Polar metabolites in human Hs578T breast cancer cells treated with the FASN inhibitor GSK2194069 (negative-ion targeted LC-MS)

Hs578T breast carcinoma cells were treated for 24 h with 1 µM GSK2194069 in RPMI-1640 with dialyzed serum. The drug blocks fatty acid synthase (FASN), the enzyme responsible for de novo palmitate synthesis. Intracellular metabolites were extracted with cold 80% methanol and quantified by targeted HILIC-MS/MS in negative ion mode.

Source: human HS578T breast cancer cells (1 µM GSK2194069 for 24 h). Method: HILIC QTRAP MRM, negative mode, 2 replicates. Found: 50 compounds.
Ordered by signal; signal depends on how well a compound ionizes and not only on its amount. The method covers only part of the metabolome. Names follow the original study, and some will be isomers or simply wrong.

| Name | Found in |
| --- | --- |
| Glutamic acid | 2/2 |
| Taurine | 2/2 |
| Citraconic acid | 2/2 |
| Malic acid | 2/2 |
| Citric acid | 1/2 |
| Palmitic acid | 2/2 |
| Arginine | 2/2 |
| Asparagine | 2/2 |
| Mannose | 2/2 |
| Glucose | 2/2 |
| Aspartic acid | 2/2 |
| 2-Oxoglutaric acid | 2/2 |
| NAD+ | 2/2 |
| Xanthine | 2/2 |
| Phenylalanine | 2/2 |
| Sorbitol | 2/2 |
| Xanthosine | 2/2 |
| myo-Inositol | 2/2 |
| Pyroglutamic acid | 2/2 |
| Maleic acid | 2/2 |
| NADH | 2/2 |
| Lactic acid | 2/2 |
| Glucose 6-phosphate | 2/2 |
| Fumaric acid | 2/2 |
| FAD | 2/2 |
| Fructose 1,6-bisphosphate | 2/2 |
| GSSG | 2/2 |
| Palmitoleic acid | 2/2 |
| Stearic acid | 2/2 |
| Acetyl-CoA | 2/2 |
| Cystine | 2/2 |
| Coenzyme A | 2/2 |
| Ascorbic acid | 2/2 |
| Myristic acid | 2/2 |
| O-Phosphoserine | 2/2 |
| Phosphoserine | 2/2 |
| Pyruvic acid | 2/2 |
| Malonyl-CoA | 2/2 |
| NADPH | 2/2 |
| Citrulline | 2/2 |
| Uridine | 2/2 |
| Folic acid | 2/2 |
| Oleoyl-CoA | 2/2 |
| HMG-CoA | 2/2 |
| Butyryl-CoA | 2/2 |
| Palmitoyl-CoA | 2/2 |
| Formyl-CoA | 2/2 |
| Palmitoleoyl-CoA | 2/2 |
| Propionyl-CoA | 2/2 |
| Myristoyl-CoA | 2/2 |

Glutamate stands far above every other metabolite in this line, with taurine, malate and citrate well behind. Among the fatty acids, palmitic acid gives a clearly higher signal than stearic or myristic acid. Because each compound ionizes differently, the ordering is a guide rather than a measure of relative amount.